TJP2, Tight junction protein 2, Homo sapiens [Q9UDY2] (entries 1 to 244 of 1220)

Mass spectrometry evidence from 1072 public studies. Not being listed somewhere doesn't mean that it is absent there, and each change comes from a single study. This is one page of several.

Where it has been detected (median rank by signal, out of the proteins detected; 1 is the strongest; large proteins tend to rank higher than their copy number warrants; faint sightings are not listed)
- NCM460 cells; #55 of 1300 (1 study)
- LS1034 cells; #170 of 7900 (1 study)
- HaCaT cells (Homo sapiens with Human alphaherpesvirus 1); #150 of 5800 (1 study)
- LM2 cells; #180 of 7400 (1 study)
- ovarian clear cell carcinoma cells; #180 of 6100 (1 study)
- renal proximal tubular epithelial cells (Homo sapiens with BK polyomavirus); #200 of 7500 (1 study)
- occipital artery; #150 of 4200 (1 study)
- renal proximal tubular epithelial cells; #200 of 7500 (1 study)
- GP2d cells; #190 of 6200 (1 study)
- temporal artery; #160 of 4200 (1 study)
- urothelial cells (Homo sapiens with BK polyomavirus); #240 of 7500 (1 study)
- Hep3B2.1-7 cells; #240 of 6600 (1 study)
- giant cell tumor of bone cells; #250 of 7000 (1 study)
- urothelial cells; #260 of 7500 (1 study)
- Huh7 cells (Homo sapiens with MERS coronavirus); #250 of 6900 (1 study)
- Huh7 cells (Homo sapiens with SARS coronavirus); #240 of 6500 (1 study)
- endothelial cells; #210 of 4300 (1 study)
- SNU-423 cells; #270 of 6600 (1 study)
- SNU-C5 cells (Homo sapiens with Escherichia coli); #320 of 9100 (1 study)
- low-grade serous ovarian cancer cells; #190 of 3400 (1 study)
- SNU-C5 cells; #300 of 8000 (1 study)
- bronchial epithelial cells (Homo sapiens with Severe acute respiratory syndrome coronavirus 2); #250 of 5400 (1 study)
- RERF-LC-KJ cells; #200 of 3300 (1 study)
- SCC61 cells; #210 of 3300 (1 study)
- bronchial epithelial cells (Homo sapiens with Severe acute respiratory syndrome-related coronavirus); #270 of 5400 (1 study)
- luminal progenitor cells; #280 of 5800 (1 study)
- KM12L4a cells; #310 of 5600 (1 study)
- TIG-3 cells; #340 of 6700 (1 study)
- HPAC cells; #200 of 2400 (3 studies, 180 to 290)
- blood platelets; #210 of 2600 (4 studies, 130 to 680)
- MCF7 and T47D cells; #370 of 7400 (1 study)
- SQ20B cells; #260 of 3200 (1 study)
- AsPC-1 cells; #300 of 4000 (3 studies, 240 to 400)
- ABC-1 cells; #270 of 3300 (1 study)
- Huh7 cells (Homo sapiens with Severe acute respiratory syndrome coronavirus 2); #380 of 5900 (2 studies, 240 to 510)
- Panc 10.05 cells; #360 of 5500 (1 study)
- osteoblasts; #430 of 7100 (1 study)
- 1321N1 cells; #540 of 11000 (1 study)
- osteosarcoma cells; #440 of 7100 (1 study)
- pancreatic neuroendocrine neoplasm; #440 of 7000 (1 study)
- hCMEC/D3 cells; #400 of 5500 (2 studies, 240 to 550)
- NCI-H1568 cells; #450 of 7200 (1 study)
- MEL202 R625G-DEG cells; #480 of 7900 (1 study)
- low-grade serous ovarian carcinoma cell lines; #420 of 5500 (1 study)
- kidney tubular epithelial cells; #550 of 9200 (1 study)
- mammary xenograft tumor (Homo sapiens with Mus musculus); #520 of 8100 (1 study)
- 1BR3-hTERT cells; #500 of 7400 (1 study)
- iPSC-derived retinal pigment epithelium; #510 of 7600 (1 study)
- OECM-1 cells; #500 of 6700 (1 study)
- aortic smooth muscle cells; #460 of 5300 (1 study)
- SW480 and SW620 cells; #380 of 3700 (1 study)
- HCCLM3 cells; #490 of 5800 (1 study)
- cardiac organoids; #470 of 5200 (2 studies, 260 to 690)
- SK-MEL-28 cells; #680 of 11000 (1 study)
- N/TERT-1 keratinocytes; #540 of 6900 (1 study)
- AC16 cells (Homo sapiens with Severe acute respiratory syndrome coronavirus 2); #460 of 4400 (1 study)
- SK-BR-3 cells; #540 of 5600 (3 studies, 410 to 810)
- MDA-MB-231-LM2 cells; #540 of 5600 (1 study)
- liver sinusoidal endothelial cells; #610 of 6800 (1 study)
- coronary artery endothelial cells; #460 of 3900 (4 studies, 100 to 820)
- tumor; #580 of 6200 (1 study)
- kidney tubulointerstitium; #620 of 6800 (1 study)
- aortic endothelial cells; #590 of 6100 (2 studies, 210 to 960)
- pancreatic duct-like organoids; #540 of 5200 (2 studies, 160 to 930)
- NUGC-4 cells; #370 of 2300 (1 study)
- platelets; #420 of 3100 (7 studies, 120 to 1300)
- Capan-2 cells; #380 of 2400 (3 studies, 320 to 670)
- gastric cancer cell lines; #660 of 7500 (1 study)
- H9 embryonic stem cells; #520 of 4600 (1 study)
- ACH-3P cells; #390 of 2600 (1 study)
- HT-29 cells; #650 of 7100 (6 studies, 91 to 3300)
- PL45 cells; #390 of 2500 (1 study)
- HFFF2 cells (Homo sapiens with Human betaherpesvirus 5); #660 of 6800 (1 study)
- liver spheroids; #620 of 5900 (1 study)
- fibroblasts (Homo sapiens with Human betaherpesvirus 5); #670 of 6900 (1 study)
- embryonic stem cells; #690 of 7100 (6 studies, 420 to 2200)
- DU145 cells; #650 of 6200 (2 studies, 610 to 700)
- NUGC cells; #400 of 2200 (1 study)
- OE33 cells; #560 of 4600 (2 studies, 490 to 640)
- KM12 cells; #620 of 5500 (2 studies, 490 to 750)
- VL-17A cells; #660 of 6100 (1 study)
- metastatic pancreatic ductal adenocarcinoma tumor; #710 of 7000 (1 study)
- GAMG cells; #720 of 7000 (2 studies, 660 to 760)
- brain microvascular endothelial cells; #600 of 4900 (5 studies, 480 to 660)
- JJN-3 cells; #790 of 8400 (1 study)
- LX-2 cells; #740 of 7300 (2 studies, 280 to 1200)
- pericytes (Homo sapiens with Severe acute respiratory syndrome coronavirus 2); #690 of 6500 (1 study)
- BT-549 cells; #660 of 5900 (4 studies, 460 to 2400)
- imBMEP-A cells; #520 of 3500 (1 study)
- bronchial epithelial cells; #540 of 3700 (3 studies, 310 to 920)
- esophageal epithelium; #440 of 2500 (1 study)
- SaOS-2 cells; #740 of 7000 (1 study)
- CHME3 cells; #550 of 3800 (1 study)
- HT-1080 cells; #640 of 5000 (5 studies, 310 to 2300)
- trophectoderm-like cells; #840 of 8600 (1 study)
- induced pluripotent stem cells; #770 of 7200 (19 studies, middle half 630 to 1200)
- U-87 MG cells; #810 of 7900 (2 studies, 680 to 940)
- pericytes (Homo sapiens with Human immunodeficiency virus 1 with Severe acute respiratory syndrome coronavirus 2); #740 of 6500 (1 study)
- Huh7 cells; #760 of 6900 (13 studies, middle half 500 to 1500)
- MDA-MB-468 cells; #690 of 5600 (5 studies, 370 to 2200)
- HaCaT cells; #460 of 2500 (9 studies, middle half 400 to 560)
- naive pluripotent stem cells; #610 of 4300 (1 study)
- LS180 cells; #980 of 11000 (1 study)
- MKN45 cells; #470 of 2400 (1 study)
- enteroids; #760 of 6300 (1 study)
- intestinal epithelial cell monolayers; #700 of 5500 (1 study)
- T47D cells; #730 of 5600 (5 studies, 600 to 2500)
- stratum corneum; #590 of 3500 (1 study)
- intestinal organoid monolayers (Homo sapiens with microbial community); #800 of 6300 (1 study)
- pericytes; #820 of 6500 (1 study)
- AGS cells; #740 of 5300 (3 studies, 660 to 1400)
- HUVEC; #800 of 6000 (7 studies, 230 to 1500)
- trophoblast stem cells; #750 of 5200 (2 studies, 160 to 1300)
- placenta barrier model; #870 of 7000 (1 study)
- BeWo b30 cells; #660 of 4000 (1 study)
- NCI-H1975 cells; #780 of 5500 (2 studies, 420 to 1100)
- dermal lymphatic endothelial cells; #720 of 4600 (1 study)
- foreskin fibroblasts; #900 of 7200 (1 study)
- RPTEC/TERT1 cells; #620 of 3300 (2 studies, 610 to 620)
- HFFF-TERT fibroblasts (Homo sapiens with Human betaherpesvirus 5); #890 of 7000 (2 studies, 570 to 1200)
- colon goblet cells; #880 of 6800 (1 study)
- cardiac endothelial cells; #990 of 8400 (1 study)
- mammary epithelial and breast cancer cell lines; #710 of 4300 (1 study)
- HFE145 cells; #530 of 2400 (1 study)
- cancer cell lines; #920 of 6900 (2 studies, 740 to 1100)
- SU.86.86 cells; #990 of 7900 (1 study)
- iPSC-derived cardioids; #750 of 4600 (1 study)
- DLD-1 cells; #690 of 3800 (9 studies, middle half 580 to 1200)
- skull bone marrow; #740 of 4300 (1 study)
- pelvis bone marrow; #830 of 5500 (1 study)
- nasal epithelium ALI culture; #740 of 4300 (1 study)
- valve interstitial cells; #990 of 7600 (1 study)
- HepAD38 cells; #760 of 4400 (1 study)
- HPAF-II cells; #600 of 2700 (3 studies, 510 to 610)
- cultured breast cell line; #960 of 6900 (1 study)
- nasal epithelium ALI culture (Homo sapiens with Severe acute respiratory syndrome coronavirus 2); #760 of 4300 (1 study)
- SW480 cells; #950 of 6700 (8 studies, middle half 760 to 1300)
- choroid plexus organoids; #920 of 6300 (1 study)
- limbal epithelial stem cells; #750 of 4100 (1 study)
- internal thoracic artery endothelial cells; #640 of 3000 (1 study)
- organotypic epidermis; #960 of 6700 (1 study)
- Calu-3 cells (Homo sapiens with Severe acute respiratory syndrome coronavirus 2); #1000 of 7400 (4 studies, 350 to 1500)
- HCC827 cells; #800 of 4500 (2 studies, 600 to 990)
- colon organoids; #690 of 3300 (3 studies, 260 to 920)
- EBC-1 cells; #850 of 5000 (2 studies, 520 to 1200)
- JSQ-3 cells; #690 of 3300 (1 study)
- umbilical vein endothelial cells; #770 of 4100 (6 studies, 510 to 1500)
- brain endothelial cells; #1100 of 8500 (1 study)
- mesangial cells; #1000 of 6800 (1 study)
- CFPAC-1 cells; #570 of 2200 (2 studies, 540 to 600)
- endothelial colony forming cells; #1100 of 8300 (1 study)
- EGI-1 cells; #930 of 5800 (1 study)
- kidney endothelial cells; #1100 of 8500 (1 study)
- skeletal muscle fibers; #660 of 2800 (2 studies, 600 to 720)
- NCI-H292 cells; #960 of 6000 (1 study)
- lung microvascular endothelial cells; #850 of 4600 (1 study)
- HBEC3-KT cells; #850 of 4600 (1 study)
- keratinocytes; #800 of 4100 (6 studies, 94 to 1500)
- hippocampus; #810 of 4100 (3 studies, 770 to 1100)
- thyroid; #560 of 1900 (1 study)
- pancreatic tumor epithelium; #720 of 3200 (1 study)
- SW1463 cells; #1200 of 8600 (1 study)
- epidermis; #560 of 1900 (1 study)
- H226 cells; #720 of 3100 (1 study)
- blood outgrowth endothelial cells; #1200 of 8300 (1 study)
- VM-Cub-1 cells; #630 of 2400 (1 study)
- vertebra bone marrow; #960 of 5400 (1 study)
- kidney tubules; #920 of 5000 (1 study)
- lung endothelial cells; #1200 of 8500 (1 study)
- cardiac fibroblasts; #830 of 3900 (1 study)
- HepG2 cells; #1000 of 6000 (20 studies, middle half 600 to 1400)
- A1847 cells; #880 of 4400 (1 study)
- HLE-B3 cells; #910 of 4600 (1 study)
- OKF6/TERT1 cells; #860 of 4100 (1 study)
- ChiPS4 cells; #830 of 3900 (1 study)
- KBM-7 cells; #1200 of 7500 (1 study)
- kidney cortex; #1100 of 6200 (1 study)
- liver endothelial cells; #1300 of 8400 (1 study)
- iPS cells; #840 of 3800 (4 studies, 700 to 1500)
- podocytes; #710 of 2700 (2 studies, 580 to 840)
- MDA-MB-231 cells; #900 of 4300 (38 studies, middle half 520 to 1400)
- fibroblasts (Homo sapiens with Murine respirovirus); #1200 of 7300 (1 study)
- olfactory bulb; #760 of 3000 (2 studies, 660 to 860)
- A-498 cells; #1000 of 5300 (2 studies)
- nasal mucosa; #890 of 4000 (1 study)
- embryoid bodies; #1200 of 7200 (1 study)
- MKN cells; #670 of 2200 (1 study)
- stem cell-derived cerebral organoids; #1100 of 5600 (1 study)
- Calu-3 cells; #1200 of 7400 (2 studies, 1000 to 1400)
- UMRC-2 cells; #720 of 2400 (1 study)
- head and neck squamous cell carcinoma tumor; #1400 of 9200 (1 study)
- HFFF2 cells; #1200 of 6700 (1 study)
- esophagus; #780 of 2800 (6 studies, 310 to 1400)
- 293T cells (Homo sapiens with Severe acute respiratory syndrome coronavirus 2); #1300 of 7600 (1 study)
- 293T cells; #1300 of 7600 (1 study)
- peripheral blood mononuclear cells; #1200 of 6300 (3 studies, 210 to 1400)
- BT-474 cells; #1200 of 5800 (4 studies, 470 to 2000)
- A431 cells; #1300 of 7900 (3 studies, 930 to 1800)
- Caco-2 cells (Homo sapiens with Severe acute respiratory syndrome coronavirus 2); #1100 of 5100 (4 studies, 780 to 1900)
- Hs 578T cells; #1100 of 5600 (2 studies, 550 to 1700)
- urothelial tumoroids; #940 of 3800 (1 study)
- vertebra; #1200 of 5700 (1 study)
- ERα-CALUX cells; #1100 of 4700 (1 study)
- RMG-1 cells; #770 of 2500 (1 study)
- testis; #1200 of 5700 (1 study)
- synovial membrane; #1300 of 7000 (1 study)
- BJ-5ta cells; #1200 of 6400 (1 study)
- dermal microvascular endothelial cells; #1300 of 6700 (2 studies, 310 to 2200)
- HPDE cells; #790 of 2500 (1 study)
- N/TERT keratinocytes; #1100 of 4700 (1 study)
- HMEC-1 cells; #910 of 3300 (1 study)
- ARPE-19 cells; #1400 of 8300 (1 study)
- H441 cells; #1400 of 7600 (3 studies, 1100 to 2100)
- KYSE-270 cells; #1400 of 8300 (1 study)
- MFM223 and MDA-MB-231 cells; #1300 of 6900 (1 study)
- white matter; #810 of 2600 (5 studies, 570 to 940)
- iPSC-derived cardiomyocyte differentiation culture; #1100 of 4400 (1 study)
- triple-negative breast cancer cells; #780 of 2300 (1 study)
- ACHN cells; #950 of 3400 (1 study)
- brainstem; #1000 of 4000 (1 study)
- cholangiocytes; #1400 of 7500 (1 study)
- H1975 cells; #900 of 3000 (1 study)
- skull; #1200 of 5100 (1 study)
- SW1990 cells; #1400 of 7000 (1 study)
- MDA-MB-435 cells; #740 of 2000 (1 study)
- Caki-2 cells; #950 of 3300 (1 study)
- cerebral cortex; #1200 of 5500 (4 studies, 500 to 1400)
- CHP-212 cells; #720 of 1900 (1 study)
- colorectal cancer organoids; #1300 of 6200 (3 studies, 160 to 2300)
- SUIT-2 cells; #830 of 2500 (1 study)
- PSN1 cells; #1600 of 8900 (1 study)
- JHOC-5 cells; #1400 of 6900 (2 studies, 1300 to 1500)
- cerebellum; #1000 of 3700 (5 studies, 440 to 1300)
- epidermis of skin equivalent; #1000 of 3700 (1 study)
- MCF10A cells; #1300 of 5600 (9 studies, middle half 800 to 1600)
- fibroblasts; #1400 of 7000 (4 studies, 1200 to 1700)
- 143B cells; #1100 of 4500 (1 study)
- hESC-derived organoids; #1400 of 7200 (1 study)
- transplanted colon organoids; #1200 of 4700 (1 study)
- honeycomb cyst airway; #1000 of 3500 (1 study)
- pancreatic cancer cell lines; #1000 of 3500 (1 study)
- proximal tubular epithelial cells; #1400 of 6400 (1 study)
- KM12C cells; #1400 of 6800 (1 study)
- CHLA-266 cells; #910 of 2700 (1 study)